EGM_10339, Ubiquitin-like-conjugating enzyme ATG3 in Macaca fascicularis

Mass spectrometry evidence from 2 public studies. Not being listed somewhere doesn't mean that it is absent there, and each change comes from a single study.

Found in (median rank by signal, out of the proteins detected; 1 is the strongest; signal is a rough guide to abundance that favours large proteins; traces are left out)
liver — no. 1800 of 4300 (1 study)
spinal cord — no. 2100 of 5200 (1 study)
cerebral cortex — no. 2300 of 5300 (1 study)